**Human blood plasma proteome from healthy donors and COVID-19 patients (TMT run) (1 to 258 of 517)**

Blood plasma was collected from healthy people and from COVID-19 patients with asymptomatic infection, mild illness, or severe illness sampled early or late in the disease. The samples were labelled with tandem mass tags and combined, so a single run carries peptides from every group. The spectrum counts therefore describe the mixture as a whole rather than any one person or disease stage.

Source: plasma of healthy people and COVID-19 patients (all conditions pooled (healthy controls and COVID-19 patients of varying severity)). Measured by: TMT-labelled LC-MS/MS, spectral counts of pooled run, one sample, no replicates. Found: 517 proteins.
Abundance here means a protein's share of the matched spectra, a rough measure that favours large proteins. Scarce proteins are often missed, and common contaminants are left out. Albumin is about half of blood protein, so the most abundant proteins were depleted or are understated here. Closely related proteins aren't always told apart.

* TF Serotransferrin; 76000 ppm
* A2M Alpha-2-macroglobulin; 64000 ppm
* C3 Complement C3; 62000 ppm
* SERPINA1 Alpha-1-antitrypsin; 60000 ppm
* HP Haptoglobin; 54000 ppm
* APOA1 Apolipoprotein A-I; 42000 ppm
* ALB Albumin; 37000 ppm
* FGA Fibrinogen alpha chain; 33000 ppm
* FGB Fibrinogen beta chain; 30000 ppm
* HPX Hemopexin; 25000 ppm
* C4B Complement C4-B; 25000 ppm
* IGHA1 Immunoglobulin heavy constant alpha 1; 22000 ppm
* FGG Fibrinogen gamma chain; 20000 ppm
* CP Ceruloplasmin; 18000 ppm
* APOB Apolipoprotein B-100; 18000 ppm
* GC Vitamin D-binding protein; 16000 ppm
* FN1 Fibronectin; 14000 ppm
* HBB Hemoglobin subunit beta; 13000 ppm
* P0DOX7 Immunoglobulin kappa light chain; 13000 ppm
* SERPINC1 Antithrombin-III; 12000 ppm
* TTR Transthyretin; 11000 ppm
* SERPINA3 Alpha-1-antichymotrypsin; 11000 ppm
* CFB Complement factor B; 9900 ppm
* ITIH2 Inter-alpha-trypsin inhibitor heavy chain H2; 9600 ppm
* IGHG3 Immunoglobulin heavy constant gamma 3; 9500 ppm
* IGHM Immunoglobulin heavy constant mu; 9300 ppm
* APOA4 Apolipoprotein A-IV; 8800 ppm
* IGLC2 Immunoglobulin lambda constant 2; 8700 ppm
* ORM1 Alpha-1-acid glycoprotein 1; 8300 ppm
* ITIH1 Inter-alpha-trypsin inhibitor heavy chain H1; 8300 ppm
* HBA1 Hemoglobin subunit alpha; 8200 ppm
* APOA2 Apolipoprotein A-II; 8200 ppm
* KNG1 Kininogen-1; 7900 ppm
* F2 Prothrombin; 7800 ppm
* ITIH4 Inter-alpha-trypsin inhibitor heavy chain H4; 7600 ppm
* AHSG Alpha-2-HS-glycoprotein; 5700 ppm
* A1BG Alpha-1B-glycoprotein; 5700 ppm
* CFH Complement factor H; 5500 ppm
* CLU Clusterin; 5400 ppm
* C4BPA C4b-binding protein alpha chain; 5000 ppm
* AFM Afamin; 4600 ppm
* IGKC Immunoglobulin kappa constant; 4600 ppm
* P0DOX5 Immunoglobulin gamma-1 heavy chain; 4500 ppm
* RBP4 Retinol-binding protein 4; 4400 ppm
* ORM2 Alpha-1-acid glycoprotein 2; 4000 ppm
* VTN Vitronectin; 3800 ppm
* IGHG2 Immunoglobulin heavy constant gamma 2; 3800 ppm
* GSN Gelsolin; 3700 ppm
* AZGP1 Zinc-alpha-2-glycoprotein; 3500 ppm
* C9 Complement component C9; 3500 ppm
* APOE Apolipoprotein E; 3400 ppm
* SERPING1 Plasma protease C1 inhibitor; 3300 ppm
* C1R Complement C1r subcomponent; 2800 ppm
* VWF von Willebrand factor; 2700 ppm
* APOD Apolipoprotein D; 2600 ppm
* C5 Complement C5; 2600 ppm
* C1S Complement C1s subcomponent; 2500 ppm
* SERPINF2 Alpha-2-antiplasmin; 2500 ppm
* P0DOX2 Immunoglobulin alpha-2 heavy chain; 2500 ppm
* ITIH3 Inter-alpha-trypsin inhibitor heavy chain H3; 2400 ppm
* AMBP Protein AMBP; 2400 ppm
* P0DOX8 Immunoglobulin lambda-1 light chain; 2400 ppm
* PON1 Serum paraoxonase/arylesterase 1; 2400 ppm
* PLG Plasminogen; 2400 ppm
* KLKB1 Plasma kallikrein; 2400 ppm
* C6 Complement component C6; 2400 ppm
* APOC3 Apolipoprotein C-III; 2000 ppm
* SERPIND1 Heparin cofactor 2; 1800 ppm
* AGT Angiotensinogen; 1700 ppm
* IGHG4 Immunoglobulin heavy constant gamma 4; 1700 ppm
* PROS1 Vitamin K-dependent protein S; 1600 ppm
* APOL1 Apolipoprotein L1; 1600 ppm
* LUM Lumican; 1500 ppm
* C2 Complement C2; 1500 ppm
* HPR Haptoglobin-related protein; 1400 ppm
* APOC2 Apolipoprotein C-II; 1400 ppm
* P0DOX3 Immunoglobulin delta heavy chain; 1400 ppm
* ATRN Attractin; 1400 ppm
* F13B Coagulation factor XIII B chain; 1400 ppm
* VCL Vinculin; 1300 ppm
* C7 Complement component C7; 1300 ppm
* CD5L CD5 antigen-like; 1200 ppm
* LRG1 Leucine-rich alpha-2-glycoprotein; 1200 ppm
* SAA4 Serum amyloid A-4 protein; 1200 ppm
* APOH Beta-2-glycoprotein 1; 1200 ppm
* PGLYRP2 N-acetylmuramoyl-L-alanine amidase; 1100 ppm
* THBS1 Thrombospondin-1; 1100 ppm
* SERPINA7 Thyroxine-binding globulin; 1100 ppm
* HABP2 Factor VII-activating protease; 1000 ppm
* HBD Hemoglobin subunit delta; 1000 ppm
* TPM4 Tropomyosin alpha-4 chain; 1000 ppm
* JCHAIN Immunoglobulin J chain; 980 ppm
* LGALS3BP Galectin-3-binding protein; 960 ppm
* SAA1 Serum amyloid A-1 protein; 910 ppm
* APOC1 Apolipoprotein C-I; 900 ppm
* CNDP1 Beta-Ala-His dipeptidase; 900 ppm
* F12 Coagulation factor XII; 900 ppm
* C8A Complement component C8 alpha chain; 900 ppm
* FCN3 Ficolin-3; 900 ppm
* CPN2 Carboxypeptidase N subunit 2; 840 ppm
* CLEC3B Tetranectin; 830 ppm
* C4BPB C4b-binding protein beta chain; 810 ppm
* F10 Coagulation factor X; 790 ppm
* C1QB Complement C1q subcomponent subunit B; 750 ppm
* F5 Coagulation factor V; 750 ppm
* SERPINA6 Corticosteroid-binding globulin; 740 ppm
* FBLN1 Fibulin-1; 730 ppm
* C8B Complement component C8 beta chain; 730 ppm
* S100A8 Protein S100-A8; 700 ppm
* GPLD1 Phosphatidylinositol-glycan-specific phospholipase D; 700 ppm
* HSPA5 Endoplasmic reticulum chaperone BiP; 700 ppm
* CFI Complement factor I; 690 ppm
* PZP Pregnancy zone protein; 670 ppm
* LPA Apolipoprotein(a); 660 ppm
* PFN1 Profilin-1; 650 ppm
* IGHV4-4 Immunoglobulin heavy variable 4-4; 620 ppm
* GPX3 Glutathione peroxidase 3; 590 ppm
* S100A9 Protein S100-A9; 580 ppm
* IGFALS Insulin-like growth factor-binding protein complex acid labile subunit; 560 ppm
* PRDX2 Peroxiredoxin-2; 550 ppm
* C1QC Complement C1q subcomponent subunit C; 520 ppm
* PF4 Platelet factor 4; 520 ppm
* PRG4 Proteoglycan 4; 510 ppm
* IGHV5-51 Immunoglobulin heavy variable 5-51; 510 ppm
* APOM Apolipoprotein M; 510 ppm
* SERPINF1 Pigment epithelium-derived factor; 510 ppm
* FETUB Fetuin-B; 500 ppm
* F9 Coagulation factor IX; 500 ppm
* F13A1 Coagulation factor XIII A chain; 500 ppm
* IGKV3-20 Immunoglobulin kappa variable 3-20; 490 ppm
* ACTN1 Alpha-actinin-1; 490 ppm
* C4A Complement C4-A; 480 ppm
* FLNA Filamin-A; 460 ppm
* CPN1 Carboxypeptidase N catalytic chain; 460 ppm
* PROC Vitamin K-dependent protein C; 440 ppm
* CD14 Monocyte differentiation antigen CD14; 420 ppm
* LCP1 Plastin-2; 420 ppm
* GAPDH Glyceraldehyde-3-phosphate dehydrogenase; 410 ppm
* YWHAZ 14-3-3 protein zeta/delta; 410 ppm
* TAGLN2 Transgelin-2; 400 ppm
* IGHV3-30 Immunoglobulin heavy variable 3-30; 390 ppm
* IGKV2-30 Immunoglobulin kappa variable 2-30; 390 ppm
* C8G Complement component C8 gamma chain; 380 ppm
* MSN Moesin; 380 ppm
* CRP C-reactive protein; 370 ppm
* TUBA1A Tubulin alpha-1A chain; 370 ppm
* SHBG Sex hormone-binding globulin; 370 ppm
* HRG Histidine-rich glycoprotein; 360 ppm
* IGHV3-7 Immunoglobulin heavy variable 3-7; 360 ppm
* APCS Serum amyloid P-component; 350 ppm
* HGFAC Hepatocyte growth factor activator serine protease; 350 ppm
* TMSB4X Thymosin beta-4; 350 ppm
* CA1 Carbonic anhydrase 1; 340 ppm
* TGFBI Transforming growth factor-beta-induced protein ig-h3; 340 ppm
* IGHV1-69 Immunoglobulin heavy variable 1-69; 340 ppm
* MASP1 Mannan-binding lectin serine protease 1; 330 ppm
* APOF Apolipoprotein F; 330 ppm
* CORO1A Coronin-1A; 330 ppm
* IGHV6-1 Immunoglobulin heavy variable 6-1; 310 ppm
* ENO1 Alpha-enolase; 300 ppm
* HSPA8 Heat shock cognate 71 kDa protein; 290 ppm
* CA2 Carbonic anhydrase 2; 290 ppm
* C1RL Complement C1r subcomponent-like protein; 280 ppm
* DEFA1 Neutrophil defensin 1; 280 ppm
* BCHE Cholinesterase; 270 ppm
* LCAT Phosphatidylcholine-sterol acyltransferase; 270 ppm
* C1QA Complement C1q subcomponent subunit A; 260 ppm
* SELL L-selectin; 260 ppm
* IGKV3-7 Probable non-functional immunoglobulin kappa variable 3-7; 260 ppm
* EFEMP1 EGF-containing fibulin-like extracellular matrix protein 1; 250 ppm
* PROZ Vitamin K-dependent protein Z; 250 ppm
* IGHV3-15 Immunoglobulin heavy variable 3-15; 250 ppm
* GP1BA Platelet glycoprotein Ib alpha chain; 250 ppm
* ECM1 Extracellular matrix protein 1; 250 ppm
* IGHV4-34 Immunoglobulin heavy variable 4-34; 240 ppm
* IGKV1D-33 Immunoglobulin kappa variable 1D-33; 240 ppm
* IGHV1-2 Immunoglobulin heavy variable 1-2; 240 ppm
* IGKV2-40 Immunoglobulin kappa variable 2-40; 230 ppm
* PLTP Phospholipid transfer protein; 230 ppm
* IGKV4-1 Immunoglobulin kappa variable 4-1; 230 ppm
* CAP1 Adenylyl cyclase-associated protein 1; 230 ppm
* P4HB Protein disulfide-isomerase; 220 ppm
* FCGBP IgGFc-binding protein; 220 ppm
* MYH9 Myosin-9; 220 ppm
* HSP90B1 Endoplasmin; 210 ppm
* TFRC Transferrin receptor protein 1; 210 ppm
* PI16 Peptidase inhibitor 16; 210 ppm
* IGLV1-51 Immunoglobulin lambda variable 1-51; 210 ppm
* PGK1 Phosphoglycerate kinase 1; 210 ppm
* PPIA Peptidyl-prolyl cis-trans isomerase A; 200 ppm
* TPI1 Triosephosphate isomerase; 200 ppm
* VCAM1 Vascular cell adhesion protein 1; 200 ppm
* P0DOX6 Immunoglobulin mu heavy chain; 200 ppm
* TKT Transketolase; 200 ppm
* IGKV3D-11 Immunoglobulin kappa variable 3D-11; 200 ppm
* CFHR1 Complement factor H-related protein 1; 190 ppm
* ACTA1 Actin, alpha skeletal muscle; 190 ppm
* IGLL1 Immunoglobulin lambda-like polypeptide 1; 190 ppm
* IGKV1-6 Immunoglobulin kappa variable 1-6; 190 ppm
* CDH5 Cadherin-5; 190 ppm
* LTF Lactotransferrin; 180 ppm
* IGLV3-10 Immunoglobulin lambda variable 3-10; 180 ppm
* IGFBP3 Insulin-like growth factor-binding protein 3; 180 ppm
* IGKV2D-24 Probable non-functional immunoglobulin kappa variable 2D-24; 180 ppm
* ARHGDIB Rho GDP-dissociation inhibitor 2; 180 ppm
* HSP90AA1 Heat shock protein HSP 90-alpha; 170 ppm
* SPARC SPARC; 170 ppm
* ANXA1 Annexin A1; 170 ppm
* CHL1 Neural cell adhesion molecule L1-like protein; 170 ppm
* IGHV3-43D Immunoglobulin heavy variable 3-43D; 170 ppm
* SERPINA10 Protein Z-dependent protease inhibitor; 170 ppm
* BTD Biotinidase; 160 ppm
* SELENOP Selenoprotein P; 160 ppm
* WDR1 WD repeat-containing protein 1; 150 ppm
* CFP Properdin; 150 ppm
* PKM Pyruvate kinase PKM; 140 ppm
* TNXB Tenascin-X; 140 ppm
* HBG1 Hemoglobin subunit gamma-1; 140 ppm
* FERMT3 Fermitin family homolog 3; 140 ppm
* CRISP3 Cysteine-rich secretory protein 3; 140 ppm
* FCGR3A Low affinity immunoglobulin gamma Fc region receptor III-A; 140 ppm
* PCYOX1 Prenylcysteine oxidase 1; 140 ppm
* MASP2 Mannan-binding lectin serine protease 2; 140 ppm
* CLIC1 Chloride intracellular channel protein 1; 130 ppm
* B2M Beta-2-microglobulin; 130 ppm
* IGHV1-46 Immunoglobulin heavy variable 1-46; 130 ppm
* VASN Vasorin; 130 ppm
* IGLV3-9 Immunoglobulin lambda variable 3-9; 130 ppm
* IGHV4-28 Immunoglobulin heavy variable 4-28; 130 ppm
* COMP Cartilage oligomeric matrix protein; 120 ppm
* CFHR2 Complement factor H-related protein 2; 120 ppm
* ALDOA Fructose-bisphosphate aldolase A; 120 ppm
* APMAP Adipocyte plasma membrane-associated protein; 110 ppm
* IGLV3-16 Immunoglobulin lambda variable 3-16; 110 ppm
* CFHR4 Complement factor H-related protein 4; 110 ppm
* CTSD Cathepsin D; 110 ppm
* DBH Dopamine beta-hydroxylase; 110 ppm
* APOC4 Apolipoprotein C-IV; 110 ppm
* MAN1A1 Mannosyl-oligosaccharide 1,2-alpha-mannosidase IA; 110 ppm
* MMRN1 Multimerin-1; 110 ppm
* S100A4 Protein S100-A4; 110 ppm
* SPP2 Secreted phosphoprotein 24; 110 ppm
* FCN2 Ficolin-2; 110 ppm
* TALDO1 Transaldolase; 100 ppm
* OAF Out at first protein homolog; 99 ppm
* NCAM1 Neural cell adhesion molecule 1; 99 ppm
* ADIPOQ Adiponectin; 97 ppm
* S100A6 Protein S100-A6; 97 ppm
* PDLIM1 PDZ and LIM domain protein 1; 97 ppm
* CTSG Cathepsin G; 97 ppm
* CFL1 Cofilin-1; 97 ppm
* IGLV9-49 Immunoglobulin lambda variable 9-49; 94 ppm
* CALR Calreticulin; 94 ppm
* ANPEP Aminopeptidase N; 94 ppm
* IGHV1-18 Immunoglobulin heavy variable 1-18; 94 ppm
* RSU1 Ras suppressor protein 1; 92 ppm
* ARHGDIA Rho GDP-dissociation inhibitor 1; 92 ppm
* MST1 Hepatocyte growth factor-like protein; 92 ppm

Classic high-abundance plasma proteins lead the list: serotransferrin, alpha-2-macroglobulin, complement C3, alpha-1-antitrypsin, haptoglobin, apolipoprotein A-I and the three fibrinogen chains. Hemoglobin alpha and beta chains appear, which points to some red-cell lysis during sample handling. Intracellular proteins such as L-lactate dehydrogenase A are detected at much lower levels and probably come from platelets or damaged cells. Values are each protein's share of all spectra in the pooled run, not absolute concentrations.